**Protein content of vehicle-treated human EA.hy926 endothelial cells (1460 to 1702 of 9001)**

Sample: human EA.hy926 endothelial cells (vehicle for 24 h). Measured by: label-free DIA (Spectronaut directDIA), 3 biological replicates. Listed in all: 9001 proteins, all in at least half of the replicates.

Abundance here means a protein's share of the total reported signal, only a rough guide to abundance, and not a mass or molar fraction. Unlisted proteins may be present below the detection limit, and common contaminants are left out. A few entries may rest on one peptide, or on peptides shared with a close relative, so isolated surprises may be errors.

gene	name	amount (%)
AIMP1	Aminoacyl tRNA synthase complex-interacting multifunctional protein 1	0.012
EBNA1BP2	Probable rRNA-processing protein EBP2	0.012
NCSTN	Nicastrin	0.012
ABCF1	ATP-binding cassette sub-family F member 1	0.012
OGT	UDP-N-acetylglucosamine--peptide N-acetylglucosaminyltransferase 110 kDa subunit	0.012
PFDN5	Prefoldin subunit 5	0.012
B4E2S3	cDNA FLJ56561	0.012
ATP5F1D	ATP synthase F(1) complex subunit delta, mitochondrial	0.012
NAA50	N-alpha-acetyltransferase 50	0.012
SUGT1	Protein SGT1 homolog	0.012
ADSL	Adenylosuccinate lyase	0.012
MRPL24	Large ribosomal subunit protein uL24m	0.012
DHX30	ATP-dependent RNA helicase DHX30	0.012
PRPF4	U4/U6 small nuclear ribonucleoprotein Prp4	0.012
RPS24	Small ribosomal subunit protein eS24	0.012
RAB10	Ras-related protein Rab-10	0.012
G3BP2	Ras GTPase-activating protein-binding protein 2	0.012
GOLGA1	Golgin subfamily A member 1	0.012
MBOAT7	Membrane-bound acylglycerophosphatidylinositol O-acyltransferase MBOAT7	0.012
OS9	Protein OS-9	0.012
SEC61A1	Protein transport protein Sec61 subunit alpha isoform 1	0.012
CMAS	N-acylneuraminate cytidylyltransferase	0.012
HSPG2	Basement membrane-specific heparan sulfate proteoglycan core protein	0.012
NUP107	Nuclear pore complex protein Nup107	0.012
ABCF2	ATP-binding cassette sub-family F member 2	0.012
IMP3	U3 small nucleolar ribonucleoprotein protein IMP3	0.012
MANF	Mesencephalic astrocyte-derived neurotrophic factor	0.012
DDT	D-dopachrome decarboxylase	0.012
TWF2	Twinfilin-2	0.012
MAGT1	Dolichyl-diphosphooligosaccharide--protein glycosyltransferase subunit MAGT1	0.012
FAM50A	Protein FAM50A	0.012
POFUT1	GDP-fucose protein O-fucosyltransferase 1	0.012
NDUFA10	NADH dehydrogenase [ubiquinone] 1 alpha subcomplex subunit 10, mitochondrial	0.012
MPG	DNA-3-methyladenine glycosylase	0.012
AP3D1	AP-3 complex subunit delta	0.012
RPS21	Small ribosomal subunit protein eS21	0.012
AP1G1	AP-1 complex subunit gamma-1	0.012
ANP32B	Acidic leucine-rich nuclear phosphoprotein 32 family member B	0.012
RBM34	RNA-binding protein 34	0.012
ELAC2	Zinc phosphodiesterase ELAC protein 2	0.012
UCHL1	Ubiquitin carboxyl-terminal hydrolase isozyme L1	0.012
PPIC	Peptidyl-prolyl cis-trans isomerase C	0.012
FAM98A	Protein FAM98A	0.012
NUP133	Nuclear pore complex protein Nup133	0.012
CDC42	Cell division control protein 42 homolog	0.012
TBL1XR1	F-box-like/WD repeat-containing protein TBL1XR1	0.012
MRPS16	Small ribosomal subunit protein bS16m	0.012
NUP214	Nuclear pore complex protein Nup214	0.012
DERL1	Derlin-1	0.012
TNFRSF10B	Tumor necrosis factor receptor superfamily member 10B	0.012
POLR1A	DNA-directed RNA polymerase I subunit RPA1	0.012
GOLGB1	Golgin subfamily B member 1	0.012
IMPA1	Inositol monophosphatase 1	0.012
HMOX2	Heme oxygenase 2	0.012
SLC12A2	Solute carrier family 12 member 2	0.012
MAP1LC3B2/MAP1LC3B	Microtubule-associated protein 1 light chain 3 beta 2	0.012
DNAJB4	DnaJ homolog subfamily B member 4	0.012
SUMF2	Inactive C-alpha-formylglycine-generating enzyme 2	0.012
XPO7	Exportin-7	0.012
NAE1	NEDD8-activating enzyme E1 regulatory subunit	0.012
TRIOBP	TRIO and F-actin-binding protein	0.012
USP5	Ubiquitin carboxyl-terminal hydrolase 5	0.012
RBM12B	RNA-binding protein 12B	0.012
DKFZp686E2459	RNA-binding protein 10	0.012
MARCHF5	E3 ubiquitin-protein ligase MARCHF5	0.012
MRPL1	Large ribosomal subunit protein uL1m	0.012
PACSIN2	Protein kinase C and casein kinase substrate in neurons protein 2	0.012
LRRC40	Leucine-rich repeat-containing protein 40	0.012
NDUFV1	NADH dehydrogenase [ubiquinone] flavoprotein 1, mitochondrial	0.012
ARF5	ADP-ribosylation factor 5	0.012
CIAPIN1	Anamorsin	0.012
ABHD10	Palmitoyl-protein thioesterase ABHD10, mitochondrial	0.012
B4DX14	4-trimethylaminobutyraldehyde dehydrogenase	0.012
VPS4A	Vacuolar protein sorting-associated protein 4A	0.012
NUP85	Nuclear pore complex protein Nup85	0.012
CHID1	Chitinase domain-containing protein 1	0.012
SLC33A1	Acetyl-coenzyme A transporter 1	0.012
EIF3M	Eukaryotic translation initiation factor 3 subunit M	0.012
ALDH1A1	Aldehyde dehydrogenase 1A1	0.012
NUFIP2	FMR1-interacting protein NUFIP2	0.012
BNIP1	Vesicle transport protein SEC20	0.012
CPSF2	Cleavage and polyadenylation specificity factor subunit 2	0.012
AK3	GTP:AMP phosphotransferase AK3, mitochondrial	0.012
RAVER1	Ribonucleoprotein, PTB binding 1	0.012
CDC27	Cell division cycle protein 27 homolog	0.011
ARFGAP1	ADP-ribosylation factor GTPase-activating protein 1	0.011
NUDT4	Diphosphoinositol polyphosphate phosphohydrolase 2	0.011
CTPS1	CTP synthase 1	0.011
TOR1AIP1	Torsin-1A-interacting protein 1	0.011
TUBB3	Tubulin beta-3 chain	0.011
YIF1A	Protein YIF1A	0.011
NDUFA9	NADH dehydrogenase [ubiquinone] 1 alpha subcomplex subunit 9, mitochondrial	0.011
ASNS	Asparagine synthetase [glutamine-hydrolyzing]	0.011
ADAM10	Disintegrin and metalloproteinase domain-containing protein 10	0.011
DNTTIP2	Deoxynucleotidyltransferase terminal-interacting protein 2	0.011
IST1	IST1 homolog	0.011
BCAS2	Pre-mRNA-splicing factor SPF27	0.011
SPG21	Maspardin	0.011
NFS1	Cysteine desulfurase	0.011
SH3KBP1	SH3 domain-containing kinase-binding protein 1	0.011
TNPO1	Transportin-1	0.011
SCAMP4	Secretory carrier-associated membrane protein 4	0.011
TTLL12	Tubulin--tyrosine ligase-like protein 12	0.011
YLPM1	YLP motif-containing protein 1	0.011
LMCD1	LIM and cysteine-rich domains protein 1	0.011
IDH3B	Isocitrate dehydrogenase [NAD] subunit beta, mitochondrial	0.011
WASF2	Actin-binding protein WASF2	0.011
RPS7	Small ribosomal subunit protein eS7	0.011
B3KRK8	Vimentin	0.011
DDRGK1	DDRGK domain-containing protein 1	0.011
PARN	Poly(A)-specific ribonuclease PARN	0.011
YIPF5	Protein YIPF5	0.011
DNPEP	Aspartyl aminopeptidase	0.011
SMARCC1	SWI/SNF complex subunit SMARCC1	0.011
FLOT1	Flotillin-1	0.011
BLMH	Bleomycin hydrolase	0.011
SAP18	Histone deacetylase complex subunit SAP18	0.011
TM9SF3	Transmembrane 9 superfamily member 3	0.011
VARS1	Valine--tRNA ligase	0.011
MRPL20	Large ribosomal subunit protein bL20m	0.011
SUPT5H	Transcription elongation factor SPT5	0.011
SCARB2	Lysosome membrane protein 2	0.011
HADH	Hydroxyacyl-coenzyme A dehydrogenase, mitochondrial	0.011
COPS8	COP9 signalosome complex subunit 8	0.011
THUMPD1	THUMP domain-containing protein 1	0.011
POLR2B	DNA-directed RNA polymerase II subunit RPB2	0.011
B4DH52	cDNA FLJ55916, highly similar to General transcription factor II-I	0.011
A0A1P7ZIM8	LMO7b	0.011
CYSTM1	Cysteine-rich and transmembrane domain-containing protein 1	0.011
COPS4	COP9 signalosome complex subunit 4	0.011
MCRIP1	Mapk-regulated corepressor-interacting protein 1	0.011
GOLGA4	Golgin subfamily A member 4	0.011
PROCR	Endothelial protein C receptor	0.011
CAMK2D	Calcium/calmodulin-dependent protein kinase type II subunit delta	0.011
LRRFIP1	Leucine rich repeat (In FLII) interacting protein 1, isoform CRA_c	0.011
IKIP	IKIP protein	0.011
NOL11	Nucleolar protein 11	0.011
WDHD1	WD repeat and HMG-box DNA-binding protein 1	0.011
EIF2AK2	Interferon-induced, double-stranded RNA-activated protein kinase	0.011
TIPRL	TIP41-like protein	0.011
HARS2	Histidine--tRNA ligase, mitochondrial	0.011
NHERF2	Na(+)/H(+) exchange regulatory cofactor NHE-RF2	0.011
RBM28	RNA-binding protein 28	0.011
ME1	NADP-dependent malic enzyme	0.011
PES1	Pescadillo homolog	0.011
CDV3	Protein CDV3 homolog	0.011
GLYR1	Cytokine-like nuclear factor N-PAC	0.011
PDCD10	Programmed cell death protein 10	0.011
NDUFS7	NADH dehydrogenase [ubiquinone] iron-sulfur protein 7, mitochondrial	0.011
GIPC1	PDZ domain-containing protein GIPC1	0.011
IGF2BP2	Insulin-like growth factor 2 mRNA-binding protein 2	0.011
RBMS2	RNA-binding motif, single-stranded-interacting protein 2	0.011
NCOA5	Nuclear receptor coactivator 5	0.011
UTP18	U3 small nucleolar RNA-associated protein 18 homolog	0.011
CDH2	Cadherin-2	0.011
TMEM65	Transmembrane protein 65	0.011
MYO1B	Unconventional myosin-Ib	0.011
HGH1	Protein HGH1 homolog	0.011
GNAS	Guanine nucleotide-binding protein G(s) subunit alpha	0.011
TSG101	Tumor susceptibility gene 101 protein	0.011
TRIR	Telomerase RNA component interacting RNase	0.011
MTCL1	Microtubule cross-linking factor 1	0.011
NEK6	Serine/threonine-protein kinase Nek6	0.011
SNRPA	U1 small nuclear ribonucleoprotein A	0.011
SRSF2	Serine/arginine-rich splicing factor 2	0.011
MRPL13	Large ribosomal subunit protein uL13m	0.011
NDUFB4	NADH dehydrogenase [ubiquinone] 1 beta subcomplex subunit 4	0.011
C3	Complement C3	0.011
EID2	EP300-interacting inhibitor of differentiation 2	0.011
SLC29A1	Equilibrative nucleoside transporter 1	0.011
PSME3	Proteasome activator complex subunit 3	0.011
AKR7A2	Aflatoxin B1 aldehyde reductase member 2	0.011
PPP3CA	Protein phosphatase 3 catalytic subunit alpha	0.011
OXSR1	Serine/threonine-protein kinase OSR1	0.011
SYNGR2	Synaptogyrin-2	0.011
ZFR	Zinc finger RNA-binding protein	0.011
EIF2B4	Translation initiation factor eIF2B subunit delta	0.011
SEC61G	Protein transport protein Sec61 subunit gamma	0.011
FAM3C	Protein FAM3C	0.011
MYO6	Unconventional myosin-VI	0.01
SVIP	Small VCP/p97-interacting protein	0.01
TNS1	Tensin-1	0.01
STAT3	Signal transducer and activator of transcription	0.01
GLRX5	Glutaredoxin-related protein 5, mitochondrial	0.01
RRP1B	Ribosomal RNA processing protein 1 homolog B	0.01
EXOSC6	Exosome complex component MTR3	0.01
NMI	N-myc-interactor	0.01
TEX264	Testis-expressed protein 264	0.01
NDUFV2	NADH dehydrogenase [ubiquinone] flavoprotein 2, mitochondrial	0.01
A8K4V4	Large ribosomal subunit protein mL43	0.01
CDC123	Translation initiation factor eIF2 assembly protein	0.01
ACADSB	Short/branched chain specific acyl-CoA dehydrogenase, mitochondrial	0.01
SMARCA4	SWI/SNF related, matrix associated, actin dependent regulator of chromatin, subfamily a, member 4	0.01
EIF3J	Eukaryotic translation initiation factor 3 subunit J	0.01
SACM1L	Phosphatidylinositol-3-phosphatase SAC1	0.01
PPP4C	Serine/threonine-protein phosphatase 4 catalytic subunit	0.01
ARFGEF2	Brefeldin A-inhibited guanine nucleotide-exchange protein 2	0.01
SULT1A3/SULT1A4	Sulfotransferase 1A3	0.01
VDAC3	Non-selective voltage-gated ion channel VDAC3	0.01
TRIP13	Pachytene checkpoint protein 2 homolog	0.01
RBM8A	RNA-binding protein 8A	0.01
NAA15	N-alpha-acetyltransferase 15, NatA auxiliary subunit	0.01
COPS2	COP9 signalosome complex subunit 2	0.01
DHX16	Pre-mRNA-splicing factor ATP-dependent RNA helicase DHX16	0.01
TMED7	Transmembrane emp24 domain-containing protein 7	0.01
TOMM20	Mitochondrial import receptor subunit TOM20 homolog	0.01
RANBP2	E3 SUMO-protein ligase RanBP2	0.01
NFU1	NFU1 iron-sulfur cluster scaffold homolog, mitochondrial	0.01
LUC7L	Putative RNA-binding protein Luc7-like 1	0.01
NNT	NAD(P) transhydrogenase, mitochondrial	0.01
ADD1	Alpha-adducin	0.01
B3KNC3	cDNA FLJ14222 fis, clone NT2RP3003992, highly similar to Nucleolar complex protein 2 homolog	0.01
NT5C2	Cytosolic purine 5'-nucleotidase	0.01
TBC1D2	TBC1 domain family member 2A	0.01
CHTOP	Chromatin target of PRMT1 protein	0.01
B2R5U7	cDNA, FLJ92633, highly similar to Homo sapiens CCAAT-box-binding transcription factor (CBF2), mRNA	0.01
MTCH1	Mitochondrial carrier homolog 1	0.01
ASCC2	Activating signal cointegrator 1 complex subunit 2	0.01
LSG1	Large subunit GTPase 1 homolog	0.01
FARSA	Phenylalanine--tRNA ligase alpha subunit	0.01
PALMD	Palmdelphin	0.01
TBC1D5	TBC1 domain family member 5	0.01
BMS1	Ribosome biogenesis protein BMS1 homolog	0.01
ARHGEF18	Rho guanine nucleotide exchange factor 18	0.01
UHRF1	E3 ubiquitin-protein ligase UHRF1	0.01
RBM22	Pre-mRNA-splicing factor RBM22	0.01
CHERP	Calcium homeostasis endoplasmic reticulum protein	0.01
GSS	Glutathione synthetase	0.01
OGA	Protein O-GlcNAcase	0.01
TIGAR	Fructose-2,6-bisphosphatase TIGAR	0.01
GOLT1B	Vesicle transport protein GOT1B	0.01
NPLOC4	Nuclear protein localization protein 4 homolog	0.01
MYL3	Myosin light chain 3	0.01
GAA	Lysosomal alpha-glucosidase	0.01
COX17	Cytochrome c oxidase copper chaperone	0.01
TMEM179B	Transmembrane protein 179B	0.01
ATP5ME	ATP synthase F(0) complex subunit e, mitochondrial	0.01
GTF2B	Transcription initiation factor IIB	0.01
BIN1	Myc box-dependent-interacting protein 1	0.0099
EXOSC10	Exosome complex component 10	0.0099
POLDIP2	Polymerase delta-interacting protein 2	0.0099
PRPSAP1	Phosphoribosyl pyrophosphate synthase-associated protein 1	0.0099
HINT1	Adenosine 5'-monophosphoramidase HINT1	0.0099